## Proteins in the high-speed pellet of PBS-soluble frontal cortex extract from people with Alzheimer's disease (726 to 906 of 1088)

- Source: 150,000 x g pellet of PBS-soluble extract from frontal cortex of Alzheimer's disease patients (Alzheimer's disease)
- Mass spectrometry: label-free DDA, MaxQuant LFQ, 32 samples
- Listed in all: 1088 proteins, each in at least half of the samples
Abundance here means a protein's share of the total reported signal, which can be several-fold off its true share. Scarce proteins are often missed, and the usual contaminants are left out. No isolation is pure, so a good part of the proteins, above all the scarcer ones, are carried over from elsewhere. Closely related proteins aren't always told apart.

726. SIRT2, NAD-dependent protein deacetylase sirtuin-2	73 ppm, detected in 28 of 32
727. RPL8, Large ribosomal subunit protein uL2	73 ppm, detected in 17 of 32
728. CD44, CD44 antigen	72 ppm, detected in 19 of 32
729. PRKCSH, Glucosidase 2 subunit beta	72 ppm, detected in 30 of 32
730. ACOT1/ACOT2, Acyl-coenzyme A thioesterase 1	71 ppm, detected in 29 of 32
731. PSMD3, 26S proteasome non-ATPase regulatory subunit 3	71 ppm, detected in 26 of 32
732. TBCB, Tubulin-folding cofactor B	71 ppm, detected in 27 of 32
733. ICAM5, Intercellular adhesion molecule 5	71 ppm, detected in 28 of 32
734. MOG, Myelin-oligodendrocyte glycoprotein	71 ppm, detected in 27 of 32
735. NPM1, Nucleophosmin	71 ppm, detected in 24 of 32
736. OMG, Oligodendrocyte-myelin glycoprotein	71 ppm, detected in 29 of 32
737. DECR1, 2,4-dienoyl-CoA reductase [(3E)-enoyl-CoA-producing], mitochondrial	70 ppm, detected in 24 of 32
738. DKK3, Dickkopf-related protein 3	70 ppm, detected in 26 of 32
739. GUCY1B1, Guanylate cyclase soluble subunit beta-1	70 ppm, detected in 27 of 32
740. TTYH1, Protein tweety homolog 1	69 ppm, detected in 25 of 32
741. TMT1A, Thiol S-methyltransferase TMT1A	69 ppm, detected in 25 of 32
742. ILF3, Interleukin enhancer-binding factor 3	68 ppm, detected in 25 of 32
743. NUDT3, Diphosphoinositol polyphosphate phosphohydrolase 1	68 ppm, detected in 28 of 32
744. CUL1, Cullin-1	68 ppm, detected in 25 of 32
745. NUDC, Nuclear migration protein nudC	68 ppm, detected in 30 of 32
746. ATP2B3, Plasma membrane calcium-transporting ATPase 3	66 ppm, detected in 30 of 32
747. PRKDC, DNA-dependent protein kinase catalytic subunit	66 ppm, detected in 19 of 32
748. ILF2, Interleukin enhancer-binding factor 2	66 ppm, detected in 26 of 32
749. NAXE, NAD(P)H-hydrate epimerase	66 ppm, detected in 29 of 32
750. VPS26B, Vacuolar protein sorting-associated protein 26B	65 ppm, detected in 25 of 32
751. PDCD6, Programmed cell death protein 6	65 ppm, detected in 28 of 32
752. SUMO2/SUMO4, Small ubiquitin-related modifier 2	65 ppm, detected in 21 of 32
753. SH3BGRL2, SH3 domain-binding glutamic acid-rich-like protein 2	65 ppm, detected in 26 of 32
754. RPS4X, Small ribosomal subunit protein eS4, X isoform	64 ppm, detected in 18 of 32
755. ECHS1, Enoyl-CoA hydratase, mitochondrial	64 ppm, detected in 23 of 32
756. OPA1, Dynamin-like GTPase OPA1, mitochondrial	64 ppm, detected in 23 of 32
757. HADHA, Trifunctional enzyme subunit alpha, mitochondrial	64 ppm, detected in 26 of 32
758. STOM, Stomatin	64 ppm, detected in 25 of 32
759. SLC25A4, ADP/ATP translocase 1	63 ppm, detected in 21 of 32
760. MARCKSL1, MARCKS-related protein	63 ppm, detected in 21 of 32
761. ARL8A, ADP-ribosylation factor-like protein 8A	63 ppm, detected in 20 of 32
762. RAB5C, Ras-related protein Rab-5C	63 ppm, detected in 31 of 32
763. RPL27A, Large ribosomal subunit protein uL15	63 ppm, detected in 19 of 32
764. PRNP, Major prion protein	63 ppm, detected in 19 of 32
765. PA2G4, Proliferation-associated protein 2G4	63 ppm, detected in 30 of 32
766. RPL14, Large ribosomal subunit protein eL14	63 ppm, detected in 21 of 32
767. AMPD2, AMP deaminase 2	63 ppm, detected in 22 of 32
768. GRHPR, Glyoxylate reductase/hydroxypyruvate reductase	62 ppm, detected in 22 of 32
769. RAP2B, Ras-related protein Rap-2b	62 ppm, detected in 20 of 32
770. PSMD1, 26S proteasome non-ATPase regulatory subunit 1	62 ppm, detected in 25 of 32
771. VCL, Vinculin	62 ppm, detected in 28 of 32
772. ATG7, Ubiquitin-like modifier-activating enzyme ATG7	62 ppm, detected in 28 of 32
773. RPL23A, Large ribosomal subunit protein uL23	61 ppm, detected in 20 of 32
774. PRKACB, cAMP-dependent protein kinase catalytic subunit beta	61 ppm, detected in 18 of 32
775. PCBP2, Poly(rC)-binding protein 2	61 ppm, detected in 26 of 32
776. LY6H, Lymphocyte antigen 6H	61 ppm, detected in 19 of 32
777. VDAC3, Non-selective voltage-gated ion channel VDAC3	61 ppm, detected in 25 of 32
778. CORO1C, Coronin-1C	61 ppm, detected in 23 of 32
779. OLA1, Obg-like ATPase 1	61 ppm, detected in 23 of 32
780. RPS9, Small ribosomal subunit protein uS4	61 ppm, detected in 21 of 32
781. CARS1, Cysteine--tRNA ligase, cytoplasmic	60 ppm, detected in 30 of 32
782. MPI, Mannose-6-phosphate isomerase	60 ppm, detected in 28 of 32
783. GCDH, Glutaryl-CoA dehydrogenase, mitochondrial	60 ppm, detected in 22 of 32
784. RPS7, Small ribosomal subunit protein eS7	60 ppm, detected in 20 of 32
785. PPP5C, Serine/threonine-protein phosphatase 5	60 ppm, detected in 23 of 32
786. PLPP3, Phospholipid phosphatase 3	60 ppm, detected in 27 of 32
787. SNRPD3, Small nuclear ribonucleoprotein Sm D3	59 ppm, detected in 27 of 32
788. PRXL2A, Peroxiredoxin-like 2A	59 ppm, detected in 24 of 32
789. ARPC3, Actin-related protein 2/3 complex subunit 3	58 ppm, detected in 21 of 32
790. VARS1, Valine--tRNA ligase	58 ppm, detected in 23 of 32
791. PAFAH1B3, Platelet-activating factor acetylhydrolase IB subunit alpha1	58 ppm, detected in 28 of 32
792. TWF2, Twinfilin-2	58 ppm, detected in 26 of 32
793. GNB5, Guanine nucleotide-binding protein subunit beta-5	58 ppm, detected in 21 of 32
794. CAPG, Macrophage-capping protein	58 ppm, detected in 28 of 32
795. CYFIP1, Cytoplasmic FMR1-interacting protein 1	58 ppm, detected in 25 of 32
796. IDH1, Isocitrate dehydrogenase [NADP] cytoplasmic	58 ppm, detected in 28 of 32
797. AP3B2, AP-3 complex subunit beta-2	57 ppm, detected in 22 of 32
798. NNT, NAD(P) transhydrogenase, mitochondrial	57 ppm, detected in 25 of 32
799. VAT1, Synaptic vesicle membrane protein VAT-1 homolog	57 ppm, detected in 29 of 32
800. SUCLA2, Succinate--CoA ligase [ADP-forming] subunit beta, mitochondrial	57 ppm, detected in 22 of 32
801. ASAH1, Acid ceramidase	56 ppm, detected in 29 of 32
802. VPS29, Vacuolar protein sorting-associated protein 29	56 ppm, detected in 17 of 32
803. GNAS, Guanine nucleotide-binding protein G(s) subunit alpha isoforms short	56 ppm, detected in 29 of 32
804. TFG, Protein TFG	56 ppm, detected in 18 of 32
805. IVD, Isovaleryl-CoA dehydrogenase, mitochondrial	56 ppm, detected in 27 of 32
806. FKBP3, Peptidyl-prolyl cis-trans isomerase FKBP3	56 ppm, detected in 24 of 32
807. HDGF, Hepatoma-derived growth factor	56 ppm, detected in 26 of 32
808. RPS2, Small ribosomal subunit protein uS5	55 ppm, detected in 22 of 32
809. DYNC1I1, Cytoplasmic dynein 1 intermediate chain 1	55 ppm, detected in 25 of 32
810. PPM1A, Protein phosphatase 1A	55 ppm, detected in 25 of 32
811. ABI2, Abl interactor 2	55 ppm, detected in 22 of 32
812. FUS, RNA-binding protein FUS	54 ppm, detected in 25 of 32
813. TLN1, Talin-1	54 ppm, detected in 22 of 32
814. VAT1L, Synaptic vesicle membrane protein VAT-1 homolog-like	54 ppm, detected in 23 of 32
815. PSMC5, 26S proteasome regulatory subunit 8	53 ppm, detected in 25 of 32
816. AP3D1, AP-3 complex subunit delta-1	53 ppm, detected in 19 of 32
817. TAGLN2, Transgelin-2	53 ppm, detected in 20 of 32
818. HNRNPA2B1, Heterogeneous nuclear ribonucleoproteins A2/B1	53 ppm, detected in 19 of 32
819. SUB1, Activated RNA polymerase II transcriptional coactivator p15	53 ppm, detected in 23 of 32
820. RAB6A, Ras-related protein Rab-6A	53 ppm, detected in 25 of 32
821. PSMD11, 26S proteasome non-ATPase regulatory subunit 11	52 ppm, detected in 21 of 32
822. PSD3, PH and SEC7 domain-containing protein 3	52 ppm, detected in 19 of 32
823. JCHAIN, Immunoglobulin J chain	52 ppm, detected in 24 of 32
824. RAB18, Ras-related protein Rab-18	52 ppm
825. CALB2, Calretinin	52 ppm, detected in 24 of 32
826. COPS6, COP9 signalosome complex subunit 6	51 ppm, detected in 20 of 32
827. PRKAR2A, cAMP-dependent protein kinase type II-alpha regulatory subunit	51 ppm, detected in 27 of 32
828. SUCLG1, Succinate--CoA ligase [ADP/GDP-forming] subunit alpha, mitochondrial	51 ppm, detected in 24 of 32
829. NAGK, N-acetyl-D-glucosamine kinase	51 ppm, detected in 28 of 32
830. RPL13A/RPL13AP3, Large ribosomal subunit protein uL13	51 ppm, detected in 16 of 32
831. BCAP31, B-cell receptor-associated protein 31	51 ppm, detected in 20 of 32
832. CTTN, Src substrate cortactin	51 ppm, detected in 28 of 32
833. PREP, Prolyl endopeptidase	51 ppm, detected in 21 of 32
834. AHCYL2, Adenosylhomocysteinase 3	50 ppm, detected in 23 of 32
835. RPL27, Large ribosomal subunit protein eL27	50 ppm, detected in 18 of 32
836. WASF3, Actin-binding protein WASF3	50 ppm, detected in 24 of 32
837. PSMC4, 26S proteasome regulatory subunit 6B	50 ppm, detected in 23 of 32
838. DPP6, A-type potassium channel modulatory protein DPP6	49 ppm, detected in 22 of 32
839. USP14, Ubiquitin carboxyl-terminal hydrolase 14	49 ppm, detected in 27 of 32
840. C1QBP, Complement component 1 Q subcomponent-binding protein, mitochondrial	49 ppm, detected in 22 of 32
841. TPD52L2, Tumor protein D54	49 ppm, detected in 29 of 32
842. DYNC1LI1, Cytoplasmic dynein 1 light intermediate chain 1	48 ppm, detected in 21 of 32
843. LHPP, Phospholysine phosphohistidine inorganic pyrophosphate phosphatase	48 ppm, detected in 17 of 32
844. CRABP1, Cellular retinoic acid-binding protein 1	48 ppm, detected in 18 of 32
845. SLC12A5, Solute carrier family 12 member 5	48 ppm, detected in 24 of 32
846. CAB39, Calcium-binding protein 39	48 ppm, detected in 26 of 32
847. PIP4K2B, Phosphatidylinositol 5-phosphate 4-kinase type-2 beta	48 ppm, detected in 24 of 32
848. NARS1, Asparagine--tRNA ligase, cytoplasmic	48 ppm, detected in 23 of 32
849. CHGA, Chromogranin-A	48 ppm, detected in 25 of 32
850. WDR7, WD repeat-containing protein 7	47 ppm, detected in 17 of 32
851. ABAT, 4-aminobutyrate aminotransferase, mitochondrial	47 ppm, detected in 24 of 32
852. PHPT1, 14 kDa phosphohistidine phosphatase	47 ppm, detected in 22 of 32
853. ERLIN2, Erlin-2	47 ppm, detected in 28 of 32
854. NECAB2, N-terminal EF-hand calcium-binding protein 2	47 ppm, detected in 21 of 32
855. KIF5C, Kinesin heavy chain isoform 5C	47 ppm, detected in 23 of 32
856. RPL10A, Large ribosomal subunit protein uL1	46 ppm, detected in 16 of 32
857. PSME1, Proteasome activator complex subunit 1	46 ppm, detected in 26 of 32
858. STX12, Syntaxin-12	46 ppm, detected in 22 of 32
859. KIAA0513, Uncharacterized protein KIAA0513	46 ppm, detected in 21 of 32
860. ARL6IP5, PRA1 family protein 3	46 ppm, detected in 26 of 32
861. EEA1, Early endosome antigen 1	45 ppm, detected in 29 of 32
862. GPS1, COP9 signalosome complex subunit 1	45 ppm, detected in 16 of 32
863. TGM2, Protein-glutamine gamma-glutamyltransferase 2	45 ppm, detected in 21 of 32
864. ACADM, Medium-chain specific acyl-CoA dehydrogenase, mitochondrial	45 ppm, detected in 25 of 32
865. CFH, Complement factor H	45 ppm, detected in 21 of 32
866. SUGT1, Protein SGT1 homolog	44 ppm, detected in 26 of 32
867. DYNLT3, Dynein light chain Tctex-type 3	44 ppm, detected in 22 of 32
868. FCGBP, IgGFc-binding protein	44 ppm, detected in 16 of 32
869. NACA, Nascent polypeptide-associated complex subunit alpha	44 ppm, detected in 24 of 32
870. CD99L2, CD99 antigen-like protein 2	44 ppm, detected in 20 of 32
871. EIF4H, Eukaryotic translation initiation factor 4H	44 ppm, detected in 22 of 32
872. LCP1, Plastin-2	43 ppm, detected in 26 of 32
873. HSD17B12, Very-long-chain 3-oxoacyl-CoA reductase	43 ppm, detected in 21 of 32
874. LAMP2, Lysosome-associated membrane glycoprotein 2	43 ppm, detected in 20 of 32
875. SSBP1, Single-stranded DNA-binding protein, mitochondrial	43 ppm, detected in 24 of 32
876. DLG2, Disks large homolog 2	43 ppm, detected in 26 of 32
877. PSMD13, 26S proteasome non-ATPase regulatory subunit 13	43 ppm, detected in 22 of 32
878. SYNM, Synemin	43 ppm, detected in 18 of 32
879. RPL17, Large ribosomal subunit protein uL22	42 ppm, detected in 17 of 32
880. RPL24, Large ribosomal subunit protein eL24	42 ppm, detected in 18 of 32
881. HSD17B10, 3-hydroxyacyl-CoA dehydrogenase type-2	42 ppm, detected in 21 of 32
882. RPS14, Small ribosomal subunit protein uS11	42 ppm, detected in 18 of 32
883. HADH, Hydroxyacyl-coenzyme A dehydrogenase, mitochondrial	42 ppm, detected in 19 of 32
884. COPS8, COP9 signalosome complex subunit 8	42 ppm, detected in 25 of 32
885. CUL5, Cullin-5	42 ppm, detected in 22 of 32
886. KTN1, Kinectin	42 ppm, detected in 21 of 32
887. ARRB1, Beta-arrestin-1	42 ppm, detected in 25 of 32
888. RPL15, Large ribosomal subunit protein eL15	41 ppm, detected in 16 of 32
889. BLVRA, Biliverdin reductase A	41 ppm, detected in 24 of 32
890. IPO7, Importin-7	41 ppm, detected in 23 of 32
891. PGM2, Phosphopentomutase	41 ppm, detected in 22 of 32
892. SLC6A1, Sodium- and chloride-dependent GABA transporter 1	41 ppm, detected in 17 of 32
893. CPNE5, Copine-5	41 ppm, detected in 22 of 32
894. UQCRH, Cytochrome b-c1 complex subunit 6, mitochondrial	41 ppm, detected in 19 of 32
895. CAMK2B, Calcium/calmodulin-dependent protein kinase type II subunit beta	40 ppm, detected in 22 of 32
896. ACTR3B, Actin-related protein 3B	40 ppm, detected in 22 of 32
897. FBXL18, F-box/LRR-repeat protein 18	40 ppm, detected in 23 of 32
898. DGLUCY, D-glutamate cyclase, mitochondrial	40 ppm, detected in 20 of 32
899. CNTNAP1, Contactin-associated protein 1	40 ppm, detected in 23 of 32
900. CPLX1, Complexin-1	40 ppm, detected in 19 of 32
901. UBE2O, (E3-independent) E2 ubiquitin-conjugating enzyme	39 ppm, detected in 20 of 32
902. SYNCRIP, Heterogeneous nuclear ribonucleoprotein Q	39 ppm, detected in 25 of 32
903. KLC1, Kinesin light chain 1	39 ppm, detected in 23 of 32
904. TXNDC17, Thioredoxin domain-containing protein 17	38 ppm, detected in 17 of 32
905. COX7A2, Cytochrome c oxidase subunit 7A2, mitochondrial	38 ppm, detected in 17 of 32
906. PSMC2, 26S proteasome regulatory subunit 7	38 ppm, detected in 26 of 32